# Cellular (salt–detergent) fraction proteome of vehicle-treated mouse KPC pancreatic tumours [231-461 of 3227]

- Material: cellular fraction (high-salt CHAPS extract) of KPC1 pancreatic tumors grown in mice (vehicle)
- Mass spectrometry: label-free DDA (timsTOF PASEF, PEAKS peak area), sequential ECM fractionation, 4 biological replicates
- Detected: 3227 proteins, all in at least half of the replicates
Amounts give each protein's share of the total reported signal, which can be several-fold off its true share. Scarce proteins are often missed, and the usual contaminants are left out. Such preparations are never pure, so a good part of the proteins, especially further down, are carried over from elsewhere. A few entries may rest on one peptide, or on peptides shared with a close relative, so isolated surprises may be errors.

231. Apcs (Serum amyloid P-component) — 850 ppm
232. Hadha (Trifunctional enzyme subunit alpha, mitochondrial) — 850 ppm
233. Krt7 (Keratin, type II cytoskeletal 7) — 850 ppm
234. Rps7 (Small ribosomal subunit protein eS7) — 850 ppm
235. Arpc2 (Actin-related protein 2/3 complex subunit 2) — 840 ppm
236. Anxa8 (Annexin A8) — 840 ppm
237. Rplp2 (Large ribosomal subunit protein P2) — 830 ppm
238. Rab7a (Ras-related protein Rab-7a) — 830 ppm
239. Atp5po (ATP synthase peripheral stalk subunit OSCP, mitochondrial) — 830 ppm
240. Taldo1 (Transaldolase) — 830 ppm
241. Hyou1 (Hypoxia up-regulated protein 1) — 820 ppm
242. Cand1 (Cullin-associated NEDD8-dissociated protein 1) — 820 ppm
243. Hdlbp (Vigilin) — 810 ppm
244. Tpm4 (Tropomyosin alpha-4 chain) — 810 ppm
245. Gsta4 (Glutathione S-transferase A4) — 810 ppm
246. Rpn1 (Dolichyl-diphosphooligosaccharide--protein glycosyltransferase subunit 1) — 810 ppm
247. Rps15a (Small ribosomal subunit protein uS8) — 810 ppm
248. Rpl22 (Large ribosomal subunit protein eL22) — 810 ppm
249. Rpl14 (Large ribosomal subunit protein eL14) — 800 ppm
250. Rps11 (Small ribosomal subunit protein uS17) — 790 ppm
251. Krt19 (Keratin, type I cytoskeletal 19) — 790 ppm
252. Rpl18 (Large ribosomal subunit protein eL18) — 790 ppm
253. Sars1 (Serine--tRNA ligase, cytoplasmic) — 780 ppm
254. Ywhah (14-3-3 protein eta) — 780 ppm
255. Me1 (NADP-dependent malic enzyme) — 770 ppm
256. Ogdh (2-oxoglutarate dehydrogenase complex component E1) — 760 ppm
257. Itih4 (Inter alpha-trypsin inhibitor, heavy chain 4) — 760 ppm
258. Glud1 (Glutamate dehydrogenase 1, mitochondrial) — 760 ppm
259. IG-G (Ig gamma-2A chain C region secreted form) — 760 ppm
260. Col12a1 (Collagen alpha-1(XII) chain) — 760 ppm
261. Gatm (Glycine amidinotransferase, mitochondrial) — 740 ppm
262. Hnrnpm (Heterogeneous nuclear ribonucleoprotein M) — 730 ppm
263. Itih3 (Inter-alpha-trypsin inhibitor heavy chain H3) — 730 ppm
264. Rps2 (Small ribosomal subunit protein uS5) — 730 ppm
265. Oat (Ornithine aminotransferase, mitochondrial) — 730 ppm
266. Vdac2 (Non-selective voltage-gated ion channel VDAC2) — 720 ppm
267. Esd (S-formylglutathione hydrolase) — 720 ppm
268. Psma6 (Proteasome subunit alpha type-6) — 720 ppm
269. Rrbp1 (Ribosome-binding protein 1) — 720 ppm
270. Uqcrc1 (Cytochrome b-c1 complex subunit 1, mitochondrial) — 710 ppm
271. Ca3 (Carbonic anhydrase 3) — 710 ppm, seen in 3 of 4
272. Rpl10 (Large ribosomal subunit protein uL16) — 710 ppm
273. Rps17 (Small ribosomal subunit protein eS17) — 710 ppm
274. Ltf (Lactotransferrin) — 700 ppm
275. Rpl13 (Large ribosomal subunit protein eL13) — 700 ppm
276. Ctnnd1 (Catenin delta-1) — 700 ppm
277. Rpl10a (Large ribosomal subunit protein uL1) — 700 ppm
278. Prep (Prolyl endopeptidase) — 700 ppm
279. Slc25a3 (Solute carrier family 25 member 3) — 690 ppm
280. Capza1 (F-actin-capping protein subunit alpha-1) — 690 ppm
281. Psmb1 (Proteasome subunit beta type-1) — 690 ppm
282. Hspe1 (10 kDa heat shock protein, mitochondrial) — 690 ppm
283. Kars1 (Lysine--tRNA ligase) — 690 ppm
284. Hsd17b4 (Peroxisomal multifunctional enzyme type 2) — 690 ppm
285. Tmsb4x (Thymosin beta-4) — 680 ppm
286. Lap3 (Cytosol aminopeptidase) — 680 ppm
287. Psma5 (Proteasome subunit alpha type-5) — 680 ppm
288. Lgals3 (Galectin-3) — 670 ppm
289. Copb2 (Coatomer subunit beta') — 670 ppm
290. Ckap4 (Cytoskeleton-associated protein 4) — 670 ppm
291. S100a11 (Protein S100-A11) — 670 ppm
292. Avil (Advillin) — 670 ppm
293. Pgm1 (Phosphoglucomutase-1) — 660 ppm
294. Arcn1 (Coatomer subunit delta) — 650 ppm
295. Ctnnb1 (Catenin beta-1) — 650 ppm
296. Psma1 (Proteasome subunit alpha type-1) — 650 ppm
297. Fabp4 (Fatty acid-binding protein, adipocyte) — 650 ppm
298. Syncrip (Heterogeneous nuclear ribonucleoprotein Q) — 650 ppm
299. Ddx5 (Probable ATP-dependent RNA helicase DDX5) — 650 ppm
300. Rpl17 (Large ribosomal subunit protein uL22) — 640 ppm
301. Psmd2 (26S proteasome non-ATPase regulatory subunit 2) — 640 ppm
302. Kng1 (Kininogen-1) — 640 ppm
303. Rps9 (Small ribosomal subunit protein uS4) — 640 ppm
304. Vwa5a (von Willebrand factor A domain-containing protein 5A) — 640 ppm
305. Dhx9 (ATP-dependent RNA helicase A) — 640 ppm
306. Rps24 (Small ribosomal subunit protein eS24) — 630 ppm
307. G6pdx (Glucose-6-phosphate 1-dehydrogenase X) — 630 ppm
308. Sfpq (Splicing factor, proline- and glutamine-rich) — 630 ppm
309. Hadh (Hydroxyacyl-coenzyme A dehydrogenase, mitochondrial) — 630 ppm
310. Tgfbi (Transforming growth factor-beta-induced protein ig-h3) — 630 ppm
311. Dmbt1 (Scavenger receptor cysteine-rich domain-containing protein DMBT1) — 630 ppm
312. Dpp3 (Dipeptidyl peptidase 3) — 630 ppm
313. Hadhb (Trifunctional enzyme subunit beta, mitochondrial) — 630 ppm
314. Spr (Sepiapterin reductase) — 620 ppm
315. Rps14 (Small ribosomal subunit protein uS11) — 620 ppm
316. Lars1 (Leucine--tRNA ligase, cytoplasmic) — 620 ppm
317. H1-1 (Histone H1.1) — 610 ppm
318. S100a8 (Protein S100-A8) — 610 ppm
319. Rps27a (Ubiquitin-ribosomal protein eS31 fusion protein) — 610 ppm
320. Gars1 (Glycine--tRNA ligase) — 600 ppm
321. Itih1 (Inter-alpha-trypsin inhibitor heavy chain H1) — 600 ppm
322. Shmt2 (Serine hydroxymethyltransferase, mitochondrial) — 600 ppm
323. Macroh2a1 (Core histone macro-H2A.1) — 600 ppm
324. Rab2a (Ras-related protein Rab-2A) — 600 ppm
325. Mybbp1a (Myb-binding protein 1A) — 600 ppm
326. Cdc42 (Cell division control protein 42 homolog) — 590 ppm
327. Txndc5 (Thioredoxin domain-containing protein 5) — 580 ppm
328. Rars1 (Arginine--tRNA ligase, cytoplasmic) — 580 ppm
329. Lta4h (Leukotriene A-4 hydrolase) — 580 ppm
330. Tgm2 (Protein-glutamine gamma-glutamyltransferase 2) — 580 ppm
331. Eif3b (Eukaryotic translation initiation factor 3 subunit B) — 580 ppm
332. Phb2 (Prohibitin-2) — 580 ppm
333. Myo1c (Unconventional myosin-Ic) — 570 ppm
334. Arhgap1 (Rho GTPase-activating protein 1) — 570 ppm
335. Serpina3n (Serine protease inhibitor A3N) — 570 ppm
336. Arhgdia (Rho GDP-dissociation inhibitor 1) — 570 ppm
337. Pcna (Proliferating cell nuclear antigen) — 570 ppm
338. Pcbp1 (Poly(rC)-binding protein 1) — 570 ppm
339. Ywhaq (14-3-3 protein theta) — 560 ppm
340. Pdhb (Pyruvate dehydrogenase E1 component subunit beta, mitochondrial) — 560 ppm
341. Tufm (Elongation factor Tu, mitochondrial) — 560 ppm
342. Ctsb (Cathepsin B) — 560 ppm
343. Chil3 (Chitinase-like protein 3) — 560 ppm
344. Echs1 (Enoyl-CoA hydratase, mitochondrial) — 560 ppm
345. Plac8 (Placenta-specific gene 8 protein) — 550 ppm
346. Crip1 (Cysteine-rich protein 1) — 550 ppm
347. Fh (Fumarate hydratase, mitochondrial) — 550 ppm
348. H1-4 (Histone H1.4) — 550 ppm
349. Unc80 (Protein unc-80 homolog) — 550 ppm
350. Uggt1 (UDP-glucose:glycoprotein glucosyltransferase 1) — 550 ppm
351. Alcam (CD166 antigen) — 550 ppm
352. Cfh (Complement factor H) — 550 ppm
353. Psma4 (Proteasome subunit alpha type-4) — 540 ppm
354. Twf1 (Twinfilin-1) — 540 ppm
355. Elavl1 (ELAV-like protein 1) — 540 ppm
356. Septin2 (Septin-2) — 540 ppm
357. Eif3a (Eukaryotic translation initiation factor 3 subunit A) — 540 ppm
358. Rps20 (Small ribosomal subunit protein uS10) — 530 ppm
359. Pgls (6-phosphogluconolactonase) — 530 ppm
360. Snrnp200 (U5 small nuclear ribonucleoprotein 200 kDa helicase) — 530 ppm
361. Rps12 (Small ribosomal subunit protein eS12) — 530 ppm
362. Coro1a (Coronin-1A) — 530 ppm
363. Pfkp (ATP-dependent 6-phosphofructokinase, platelet type) — 530 ppm
364. Dars1 (Aspartate--tRNA ligase, cytoplasmic) — 530 ppm
365. Atp6v1b2 (V-type proton ATPase subunit B, brain isoform) — 530 ppm
366. Rab1a (Ras-related protein Rab-1A) — 530 ppm
367. Slc25a4 (ADP/ATP translocase 1) — 520 ppm
368. Serpinb1a (Leukocyte elastase inhibitor A) — 520 ppm
369. S100a6 (Protein S100-A6) — 520 ppm
370. Gnai2 (Guanine nucleotide-binding protein G(i) subunit alpha-2) — 520 ppm
371. Vat1 (Synaptic vesicle membrane protein VAT-1 homolog) — 520 ppm
372. Nme2 (Nucleoside diphosphate kinase B) — 520 ppm
373. Txnl1 (Thioredoxin-like protein 1) — 520 ppm
374. Capn2 (Calpain-2 catalytic subunit) — 510 ppm
375. Stat1 (Signal transducer and activator of transcription 1) — 510 ppm
376. Gnb1 (Guanine nucleotide-binding protein G(I)/G(S)/G(T) subunit beta-1) — 510 ppm
377. Ighm (Immunoglobulin heavy constant mu) — 510 ppm
378. H1-5 (Histone H1.5) — 510 ppm
379. Gbp2 (Guanylate-binding protein 2) — 510 ppm
380. Rpl30 (Large ribosomal subunit protein eL30) — 500 ppm
381. Ctsc (Dipeptidyl peptidase 1) — 500 ppm
382. Aco1 (Cytoplasmic aconitate hydratase) — 500 ppm
383. Psma7 (Proteasome subunit alpha type-7) — 500 ppm
384. Rab14 (Ras-related protein Rab-14) — 490 ppm
385. Pdcd6ip (Programmed cell death 6-interacting protein) — 490 ppm
386. Niban2 (Protein Niban 2) — 490 ppm
387. Slc25a24 (Mitochondrial adenyl nucleotide antiporter SLC25A24) — 490 ppm
388. Psmd1 (26S proteasome non-ATPase regulatory subunit 1) — 490 ppm
389. Mtco2 (Cytochrome c oxidase subunit 2) — 480 ppm
390. Aprt (Adenine phosphoribosyltransferase) — 480 ppm
391. Ipo5 (Importin-5) — 480 ppm
392. Uqcrc2 (Cytochrome b-c1 complex subunit 2, mitochondrial) — 480 ppm
393. Mthfd1 (C-1-tetrahydrofolate synthase, cytoplasmic) — 480 ppm
394. Coro1c (Coronin-1C) — 480 ppm
395. Thbs1 (Thrombospondin-1) — 470 ppm
396. Lrp1 (Prolow-density lipoprotein receptor-related protein 1) — 470 ppm
397. Ppa1 (Inorganic pyrophosphatase) — 470 ppm
398. Tars1 (Threonine--tRNA ligase 1, cytoplasmic) — 470 ppm
399. Eif2s1 (Eukaryotic translation initiation factor 2 subunit 1) — 470 ppm
400. Trap1 (Heat shock protein 75 kDa, mitochondrial) — 470 ppm
401. Psma3 (Proteasome subunit alpha type-3) — 470 ppm
402. Hk1 (Hexokinase-1) — 470 ppm
403. Rps26 (Small ribosomal subunit protein eS26) — 460 ppm
404. Vps35 (Vacuolar protein sorting-associated protein 35) — 460 ppm
405. Rpl21 (Large ribosomal subunit protein eL21) — 460 ppm
406. Acadm (Medium-chain specific acyl-CoA dehydrogenase, mitochondrial) — 460 ppm
407. Eno3 (Beta-enolase) — 460 ppm
408. Tpm3 (Tropomyosin alpha-3 chain) — 460 ppm
409. Atp5f1c (ATP synthase F(1) complex subunit gamma, mitochondrial) — 450 ppm
410. Atp6v1a (V-type proton ATPase catalytic subunit A) — 450 ppm
411. Phb1 (Prohibitin 1) — 450 ppm
412. Aars1 (Alanine--tRNA ligase, cytoplasmic) — 450 ppm
413. Rcc2 (Protein RCC2) — 450 ppm
414. Igkc (Immunoglobulin kappa constant) — 450 ppm
415. Rps25 (Small ribosomal subunit protein eS25) — 450 ppm
416. Anp32a (Acidic leucine-rich nuclear phosphoprotein 32 family member A) — 450 ppm
417. Aldh9a1 (4-trimethylaminobutyraldehyde dehydrogenase) — 450 ppm
418. Rpl24 (Large ribosomal subunit protein eL24) — 440 ppm
419. Septin7 (Septin-7) — 440 ppm
420. Ywhab (14-3-3 protein beta/alpha) — 440 ppm
421. Hnrnpab (Heterogeneous nuclear ribonucleoprotein A/B) — 440 ppm
422. Prpf19 (Pre-mRNA-processing factor 19) — 440 ppm
423. Rpl19 (Large ribosomal subunit protein eL19) — 440 ppm
424. Copg1 (Coatomer subunit gamma-1) — 430 ppm
425. Rps5 (Small ribosomal subunit protein uS7) — 430 ppm
426. Psmd11 (26S proteasome non-ATPase regulatory subunit 11) — 430 ppm
427. Itga2 (Integrin alpha-2) — 430 ppm
428. Rheb (GTP-binding protein Rheb) — 430 ppm
429. Ap2a2 (AP-2 complex subunit alpha-2) — 430 ppm
430. Idh3a (Isocitrate dehydrogenase [NAD] subunit alpha, mitochondrial) — 420 ppm
431. Aldh18a1 (Delta-1-pyrroline-5-carboxylate synthase) — 420 ppm
432. Lmnb1 (Lamin-B1) — 420 ppm
433. C4b (Complement C4-B) — 420 ppm
434. Gart (Trifunctional purine biosynthetic protein adenosine-3) — 420 ppm
435. Eif3c (Eukaryotic translation initiation factor 3 subunit C) — 420 ppm
436. Psmb3 (Proteasome subunit beta type-3) — 410 ppm
437. Pfkl (ATP-dependent 6-phosphofructokinase, liver type) — 410 ppm
438. H2ac20 (Histone H2A type 2-C) — 410 ppm
439. Nap1l1 (Nucleosome assembly protein 1-like 1) — 410 ppm
440. Adss2 (Adenylosuccinate synthetase isozyme 2) — 410 ppm
441. Psmb4 (Proteasome subunit beta type-4) — 410 ppm
442. Rpn2 (Dolichyl-diphosphooligosaccharide--protein glycosyltransferase subunit 2) — 410 ppm
443. Manf (Mesencephalic astrocyte-derived neurotrophic factor) — 410 ppm
444. IG-K (Ig kappa chain V-III region PC 6684) — 410 ppm
445. Por (NADPH--cytochrome P450 reductase) — 410 ppm
446. Rab5c (Ras-related protein Rab-5C) — 410 ppm
447. Prps1 (Ribose-phosphate pyrophosphokinase 1) — 400 ppm
448. Prpf8 (Pre-mRNA-processing-splicing factor 8) — 400 ppm
449. Eif3l (Eukaryotic translation initiation factor 3 subunit L) — 400 ppm
450. Ddb1 (DNA damage-binding protein 1) — 400 ppm
451. Rps21 (Small ribosomal subunit protein eS21) — 400 ppm
452. Txn (Thioredoxin) — 400 ppm
453. Hk2 (Hexokinase-2) — 400 ppm
454. Arpc5 (Actin-related protein 2/3 complex subunit 5) — 400 ppm
455. Adh5 (Alcohol dehydrogenase class-3) — 390 ppm
456. Lrpprc (Leucine-rich PPR motif-containing protein, mitochondrial) — 390 ppm
457. Cse1l (Exportin-2) — 390 ppm
458. IGHC (Ig heavy chain V region AC38 205.12) — 390 ppm
459. Postn (Periostin) — 390 ppm
460. Ruvbl1 (RuvB-like 1) — 380 ppm
461. Cd44 (CD44 antigen) — 380 ppm